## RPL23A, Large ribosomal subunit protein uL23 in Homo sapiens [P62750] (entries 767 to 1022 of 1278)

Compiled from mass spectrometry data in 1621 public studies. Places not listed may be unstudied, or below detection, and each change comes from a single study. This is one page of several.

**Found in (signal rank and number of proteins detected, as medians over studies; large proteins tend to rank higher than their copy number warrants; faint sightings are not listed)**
breast [no. 670 of 2600 (5 studies, 210 to 850)]
MCF7-TR cells [no. 470 of 1300 (1 study)]
skeletal muscle myotubes [no. 770 of 3400 (2 studies, 270 to 1300)]
bone marrow-derived mesenchymal stromal cells [no. 340 of 650 (1 study)]
gastric tumor tissue immune cells [no. 540 of 1600 (1 study)]
tear fluid [no. 700 of 2700 (6 studies, 340 to 1100)]
midbrain organoids [no. 900 of 4400 (2 studies, 310 to 1500)]
sonicate fluid [no. 710 of 2700 (1 study)]
kidney tubulointerstitium [no. 1100 of 6800 (1 study)]
A549-hACE2 cells [no. 1100 of 6700 (1 study)]
appendix [no. 610 of 2000 (1 study)]
MDA-MB-231-LM2 cells [no. 1000 of 5600 (1 study)]
kidney cortex [no. 760 of 3100 (3 studies, 120 to 1000)]
buccal epithelial cells [no. 290 of 440 (1 study)]
skin mast cells [no. 740 of 2900 (1 study)]
cerebral cortex [no. 1000 of 5500 (5 studies, 900 to 1500)]
right atrial appendage [no. 870 of 3900 (1 study)]
TT cells [no. 1200 of 8100 (1 study)]
glomeruli [no. 860 of 3800 (2 studies, 680 to 1000)]
mammary epithelial and breast cancer cell lines [no. 910 of 4300 (1 study)]
A549-hACE2 cells (Homo sapiens with Severe acute respiratory syndrome coronavirus 2) [no. 1100 of 6700 (1 study)]
OCI-Ly1 cells [no. 1300 of 7900 (1 study)]
HCCLM3 cells [no. 1100 of 5800 (1 study)]
chronic lymphocytic leukemia cells [no. 900 of 4000 (2 studies, 200 to 1600)]
colon submucosa/wall [no. 780 of 3000 (1 study)]
coronary artery [no. 420 of 880 (1 study)]
skeletal muscle fibers [no. 690 of 2300 (6 studies, 440 to 960)]
femoral artery [no. 880 of 3600 (1 study)]
heart left ventricle [no. 1100 of 5500 (3 studies, 890 to 1300)]
pancreatic tumor stroma [no. 650 of 1900 (1 study)]
thyroid [no. 680 of 2000 (2 studies, 550 to 800)]
COR-L24 cells [no. 1400 of 8500 (1 study)]
Tig120 fibroblasts [no. 880 of 3500 (1 study)]
HEK293T cells (Homo sapiens with Human immunodeficiency virus 1) [no. 430 of 800 (1 study)]
chorionic villus [no. 400 of 680 (1 study)]
chorionic villi [no. 520 of 1100 (2 studies, 490 to 550)]
parietal cortex [no. 940 of 3700 (1 study)]
SCC13 cells [no. 1000 of 4400 (1 study)]
dental pulp [no. 460 of 870 (1 study)]
testis [no. 980 of 3900 (2 studies, 600 to 1400)]
visceral adipose tissue [no. 770 of 2400 (2 studies, 560 to 980)]
adipocytes [no. 980 of 3700 (2 studies, 920 to 1000)]
substantia nigra [no. 1100 of 4800 (3 studies, 700 to 1200)]
subcutaneous adipose tissue [no. 1000 of 3900 (3 studies, 1000 to 1300)]
ReN-derived astrocytes [no. 790 of 2300 (1 study)]
internal thoracic artery endothelial cells [no. 910 of 3000 (1 study)]
endothelial cells [no. 860 of 2700 (2 studies, 170 to 1500)]
blood neutrophils [no. 1000 of 3900 (8 studies, middle half 900 to 1100)]
left ventricle [no. 1200 of 5000 (5 studies, 850 to 1500)]
SiHa cells [no. 640 of 1400 (1 study)]
gastric tumor tissue [no. 650 of 1500 (1 study)]
paraganglioma [no. 1000 of 3500 (1 study)]
NCI-H292 cells [no. 770 of 2000 (1 study)]
seminal vesicle [no. 740 of 1800 (1 study)]
Hs68 cells [no. 590 of 1200 (1 study)]
left atrium [no. 1300 of 5300 (1 study)]
iris [no. 910 of 2800 (1 study)]
kidney [no. 970 of 3100 (8 studies, middle half 820 to 990)]
WaGa cells (Homo sapiens with Merkel cell polyomavirus) [no. 1100 of 4200 (1 study)]
right atrium [no. 1300 of 5200 (2 studies, 1100 to 1500)]
skeletal muscle [no. 850 of 2300 (14 studies, middle half 750 to 1200)]
meninges [no. 940 of 2800 (2 studies, 570 to 1300)]
ileal surface epithelium [no. 580 of 1100 (1 study)]
bronchoalveolar lavage fluid [no. 1000 of 3300 (2 studies, 940 to 1100)]
iPSC-derived cortical neurons [no. 1300 of 5500 (2 studies, 400 to 2300)]
3D intestinal model [no. 590 of 1100 (1 study)]
skull [no. 1200 of 4200 (2 studies, 660 to 1700)]
3D intestinal model (Homo sapiens with Entamoeba histolytica) [no. 640 of 1200 (1 study)]
white matter [no. 1100 of 3600 (3 studies, 770 to 1900)]
BJ fibroblasts [no. 920 of 2500 (1 study)]
neutrophils [no. 1000 of 3000 (5 studies, 330 to 2100)]
mammary gland [no. 570 of 950 (1 study)]
blood [no. 1100 of 3400 (1 study)]
gastric tumor stroma [no. 730 of 1500 (1 study)]
mitral valve [no. 810 of 1900 (2 studies, 390 to 1200)]
adipose tissue mast cells [no. 1000 of 3000 (1 study)]
sural nerve [no. 570 of 920 (1 study)]
hippocampus [no. 1200 of 4100 (4 studies, 990 to 2100)]
Patu-T cells [no. 1000 of 2800 (1 study)]
occipital cortex [no. 1200 of 3800 (1 study)]
ocular surface [no. 770 of 1600 (1 study)]
gingival crevicular fluid (Homo sapiens with microbial community) [no. 960 of 2500 (1 study)]
UPMD2 cells [no. 1100 of 3200 (1 study)]
temporal lobe [no. 1200 of 3800 (1 study)]
infrarenal aorta [no. 990 of 2300 (1 study)]
sperm [no. 1200 of 3300 (8 studies, middle half 820 to 1500)]
1411H cells [no. 940 of 2100 (1 study)]
iPSC-derived neural stem cells [no. 800 of 1500 (1 study)]
SUIT-2.028 cells [no. 870 of 1700 (1 study)]
acute myeloid leukemia cells [no. 1400 of 4300 (1 study)]
myospheres [no. 1100 of 2500 (1 study)]
CHME3 cells [no. 1300 of 3800 (1 study)]
PANC-1 and stellate cell co-culture [no. 1000 of 2200 (1 study)]
sputum [no. 1000 of 2200 (2 studies, 370 to 1700)]
retinal pigment epithelium [no. 2000 of 7100 (1 study)]
iPSC-derived neural stem cells (Homo sapiens with Dengue virus) [no. 920 of 1500 (1 study)]
UPMM3 cells [no. 1400 of 3200 (1 study)]
SW1710 cells [no. 1200 of 2500 (1 study)]
PeTa cells [no. 1500 of 3700 (1 study)]
WI-38 cells [no. 1300 of 2500 (1 study)]
premotor cortex [no. 1500 of 3700 (1 study)]
oocytes [no. 1100 of 1900 (1 study)]
iPSC-derived neural stem cells (Homo sapiens with Zika virus) [no. 990 of 1500 (1 study)]
92-1 cells [no. 1400 of 2900 (1 study)]
hepatocyte-like cells [no. 1500 of 3300 (1 study)]
carotid artery [no. 1200 of 2200 (1 study)]
urine [no. 1200 of 2100 (2 studies, 1100 to 1400)]
CA1 region of hippocampus [no. 2000 of 5300 (1 study)]
medulla oblongata [no. 1500 of 2900 (1 study)]
dorsolateral prefrontal cortex [no. 1500 of 2800 (1 study)]
motor cortex [no. 1800 of 3000 (1 study)]
left ventricle myocardium [no. 1800 of 2800 (1 study)]
entorhinal cortex [no. 2400 of 4800 (1 study)]
UPMM2 cells [no. 2100 of 3000 (1 study)]
HFF cells infected with parasites (Toxoplasma gondii with Homo sapiens) [no. 2500 of 4000 (1 study)]

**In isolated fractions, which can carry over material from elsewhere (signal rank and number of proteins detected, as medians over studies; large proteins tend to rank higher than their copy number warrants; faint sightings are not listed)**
HEK293 cells, polysome fractions 11-20 [no. 6 of 2300 (1 study)]
HEK293 cells, exported nanoparticle-condensate complexes [no. 9 of 2500 (1 study)]
HEK293 cells, polysome fractions 9-10 [no. 16 of 2900 (1 study)]
Huh7 cells, polysomes (Homo sapiens with Dengue virus) [no. 9 of 880 (1 study)]
Huh7 cells, polysomes [no. 11 of 990 (1 study)]
Huh7 cells, polysomes (Homo sapiens with Zika virus) [no. 11 of 960 (1 study)]
MDA-MB-231 cells, perchloric acid-soluble fraction [no. 9 of 540 (1 study)]
fibroblasts, ribosomes [no. 8 of 400 (1 study)]
Huh7 cells, polysomes (Homo sapiens with Poliovirus) [no. 13 of 990 (1 study)]
IMR-90 cells, insoluble fraction [no. 40 of 7300 (1 study)]
BEAS-2B cells, cytoplasm [no. 30 of 3800 (1 study)]
mammary epithelial cells, ribosomes [no. 15 of 880 (1 study)]
HEK293T cells, microsomes [no. 44 of 6400 (1 study)]
A549 cells, early endosomes (Homo sapiens with Influenza A virus) [no. 52 of 7400 (1 study)]
Expi293F cells, ribosomes [no. 14 of 410 (1 study)]
HEK293F cells, microsomes [no. 44 of 3500 (1 study)]
MDA-MB-231 cells, nucleus [no. 57 of 4600 (1 study)]
NLF cells, plasma membrane [no. 56 of 4300 (1 study)]
HEK293F cells, cytoplasm [no. 67 of 5700 (1 study)]
HEK293F cells, sucrose cushion pellet [no. 44 of 2000 (1 study)]
U2OS cells, microtubule-enriched residue [no. 53 of 2800 (1 study)]
UL3 cells, acid-soluble proteins [no. 19 of 340 (1 study)]
HEK293 cells, Sarkosyl-soluble fraction [no. 60 of 3300 (1 study)]
NGP cells, plasma membrane [no. 80 of 5500 (1 study)]
H1299 cells, nuclear inclusions [no. 65 of 3300 (1 study)]
BEAS-2B cells, nucleus [no. 68 of 3600 (1 study)]
U-87 MG cells, histones [no. 21 of 320 (1 study)]
HCT116 cells, nucleoli [no. 37 of 970 (1 study)]
MDA-MB-231 cells, membranes [no. 79 of 4300 (1 study)]
stomach, ultrafiltrate below 10 kDa [no. 52 of 1700 (1 study)]
BLaER1 cells, chromatin [no. 91 of 4800 (1 study)]
virions (Zaire ebolavirus with Homo sapiens) [no. 77 of 3300 (1 study)]
engineered vascular tissue, ECM-enriched extract (guanidine) [no. 130 of 7800 (1 study)]
SH-SY5Y cells, plasma membrane [no. 98 of 4600 (1 study)]
Huh7 cells, cytoplasm [no. 130 of 5700 (1 study)]
activated naive B cells, cytoplasm [no. 42 of 560 (1 study)]
HEK293F cells, nucleus [no. 130 of 5100 (1 study)]
HAP1 cells, mitochondria [no. 98 of 2700 (1 study)]
MIA PaCa-2 cells, cell surface [no. 69 of 1300 (1 study)]
RPE1 cells, chromatin [no. 130 of 4600 (1 study)]
IMR-5 cells, plasma membrane [no. 130 of 4500 (1 study)]
MDA-MB-231 cells, cytosol [no. 130 of 4200 (1 study)]
umbilical vein endothelial cells, mitochondria (Homo sapiens with Acinetobacter baumannii) [no. 100 of 2600 (1 study)]
RPE-1 cells, cell-derived extracellular matrix [no. 70 of 1200 (1 study)]
A549 cells, late endosomes (Homo sapiens with Influenza A virus) [no. 180 of 7200 (1 study)]
iPSC-derived cardiac fibroblast matrix, decellularized extracellular matrix [no. 160 of 5700 (1 study)]
iPSC-derived motor neurons, synaptosomes [no. 120 of 3300 (1 study)]
U2OS cells, nucleus [no. 100 of 2300 (2 studies, 54 to 150)]
SK-N-AS cells, plasma membrane [no. 150 of 4400 (1 study)]
umbilical vein endothelial cells, mitochondria [no. 120 of 2900 (1 study)]
OE21 cells, culture medium [no. 78 of 1200 (1 study)]
PANC-1 cells, cell surface [no. 86 of 1400 (1 study)]
fibroblasts, organelles [no. 180 of 6700 (1 study)]
fibroblasts, organelles (Homo sapiens with Murine respirovirus) [no. 190 of 6700 (1 study)]
SK-N-BE(2)-C cells, plasma membrane [no. 170 of 4900 (1 study)]
melanoma cells, 60S ribosomal subunits [no. 34 of 200 (1 study)]
substantia nigra, neuromelanin granules [no. 110 of 1800 (1 study)]
melanoma cells, 80S monosomes [no. 41 of 250 (1 study)]
liver, RIPA-insoluble fraction [no. 100 of 1600 (1 study)]
16HBE14o- cells, microvesicles [no. 160 of 3800 (1 study)]
SW1353 cells, ribosomes [no. 51 of 360 (1 study)]
U2OS cells, chromatin [no. 180 of 4400 (2 studies, 94 to 260)]
HEK293T cells, SDS-insoluble fraction [no. 45 of 280 (1 study)]
PC-3 cells, membranes [no. 180 of 4600 (1 study)]
HEK293 cells, nucleoplasm [no. 170 of 3700 (2 studies, 150 to 200)]
K562 cells, mitochondria insoluble fraction [no. 150 of 2700 (1 study)]
trophectoderm stem cells, nanovesicles [no. 130 of 2100 (1 study)]
kidney organoids, cellular fraction [no. 190 of 4100 (1 study)]
MIA PaCa-2 cells, membranes [no. 140 of 2300 (1 study)]
AC16 cells, extracellular vesicles [no. 140 of 2000 (1 study)]
foreskin fibroblasts, cytoplasm [no. 230 of 5900 (1 study)]
A549 cells, nucleus [no. 120 of 1500 (1 study)]
HPDE6-C7 cells, cell-derived extracellular matrix [no. 73 of 570 (1 study)]
HEK293F cells, cytosol [no. 170 of 2900 (1 study)]
NBL-S cells, plasma membrane [no. 220 of 4800 (1 study)]
HCT116 cells, cytoplasm [no. 180 of 3200 (1 study)]
Kelly cells, plasma membrane [no. 180 of 3400 (1 study)]
ARPE-19 cells, early endosomes [no. 160 of 2600 (1 study)]
fibroblasts, mitochondria-enriched membranes [no. 180 of 3100 (1 study)]
apoptotic bodies, extracellular vesicles [no. 150 of 2200 (1 study)]
KG-1a cells, SMA-resistant membranes [no. 170 of 2700 (1 study)]
BJ fibroblasts, protein aggregates [no. 130 of 1500 (1 study)]
podocytes, integrin adhesion complexes [no. 56 of 280 (1 study)]
NCCIT cells, membranes [no. 200 of 3400 (1 study)]
16HBE14o- cells, microvesicles (Homo sapiens with Mycobacteroides abscessus) [no. 240 of 4500 (1 study)]
SH-SY5Y cells, extracellular neuromelanin-like granules [no. 150 of 1900 (1 study)]
glioblastoma cells, mitochondria-associated membranes [no. 310 of 7500 (1 study)]
cingulate gyrus, sarkosyl-insoluble fraction [no. 120 of 1100 (1 study)]
induced pluripotent stem cells, mitochondria-enriched membranes [no. 220 of 3300 (1 study)]
T24 cells, extracellular matrix [no. 110 of 880 (1 study)]
KM12L4a cells, culture medium [no. 200 of 2700 (1 study)]
NCI-H358 tumoroids, extracellular matrix extract [no. 190 of 2500 (1 study)]
HCT116 cells, membranes [no. 210 of 3100 (2 studies, 180 to 240)]
U937 cells, culture medium [no. 180 of 2100 (1 study)]
activated naive B cells, organelles [no. 87 of 470 (1 study)]
K562 cells, lysosomes [no. 240 of 3700 (1 study)]
foreskin fibroblasts, nucleus [no. 270 of 4500 (1 study)]
kidney organoids, extracellular matrix [no. 240 of 3500 (1 study)]
UM-UC-3 cells, extracellular matrix [no. 100 of 650 (1 study)]
appendix, lysosome-enriched fraction [no. 190 of 2100 (1 study)]
RPE1 cells, DNA-protein cross-links [no. 190 of 2200 (1 study)]
MEG-01 cells, secretome [no. 200 of 2300 (1 study)]
pancreatic cancer cell lines, cell surface [no. 250 of 3600 (1 study)]
HEK293 cells, cytosol [no. 240 of 3500 (1 study)]
KE-37 cells, centrosomes [no. 230 of 3000 (1 study)]
HD-MB03 cells, nucleus [no. 200 of 2200 (1 study)]
HEK293 cells, nucleus [no. 150 of 1200 (1 study)]
K562 cells, mitochondria soluble fraction [no. 200 of 2200 (1 study)]
liver, microsomes [no. 270 of 3800 (1 study)]
ARPE-19 cells, late endosomes [no. 230 of 2400 (1 study)]
retina, lysis buffer extract [no. 310 of 4400 (1 study)]
U2OS cells, mitochondria-enriched membranes [no. 290 of 3900 (1 study)]
SK-OV-3 cells, extracellular vesicles [no. 170 of 1200 (1 study)]
C-33 A cells, cytoplasm [no. 240 of 2300 (1 study)]
KU812 cells, RNA-binding proteome [no. 190 of 1400 (1 study)]
engineered vascular tissue, soluble extract [no. 460 of 8100 (1 study)]
K562 cells, extracellular vesicles [no. 220 of 1700 (2 studies, 210 to 220)]
naive pluripotent stem cells, chromatin [no. 390 of 5600 (1 study)]
rhabdomyosarcoma cells, membranes [no. 350 of 4500 (1 study)]
breast cancer bone metastatic cells, Dact1 condensates [no. 170 of 1100 (1 study)]
placenta, culture medium [no. 100 of 360 (1 study)]
circulating angiogenic cells, culture medium [no. 180 of 1100 (1 study)]
HCT116 cells, nucleus [no. 290 of 2700 (3 studies, 220 to 670)]
neuroblastoma xenograft, plasma membrane [no. 370 of 4300 (1 study)]
HEK293 cells, extracellular vesicles [no. 160 of 770 (1 study)]
HAP1 cells, nucleus [no. 280 of 2400 (1 study)]
prostate cancer cells, culture medium [no. 350 of 3600 (2 studies, 83 to 610)]
stomach, ultrafiltrate fraction (<10 kDa) [no. 120 of 410 (1 study)]
SH-SY5Y cells, cell surface [no. 280 of 2300 (1 study)]
lung, insoluble fraction [no. 220 of 1400 (1 study)]
HEK293 cells, chromatin [no. 400 of 4500 (1 study)]
pancreatic stellate cells, culture medium [no. 270 of 2100 (1 study)]
frontal cortex, sarkosyl-insoluble fraction [no. 280 of 2100 (1 study)]
endothelial cells, extracellular vesicles [no. 200 of 1100 (1 study)]
ASC52telo cells, extracellular vesicles [no. 370 of 3700 (1 study)]
dermal fibroblasts, extracellular matrix [no. 230 of 1400 (1 study)]
Jurkat cells, SMA-resistant membranes [no. 240 of 1500 (1 study)]
spinal cord, synaptoneurosomes [no. 480 of 5500 (1 study)]
16HBE14o- cells, extracellular vesicles [no. 220 of 1200 (1 study)]
HEK293 cells, soluble fraction [no. 440 of 4300 (1 study)]
iPSC-derived astrocytes, extracellular vesicles (Homo sapiens with JC polyomavirus) [no. 400 of 3600 (1 study)]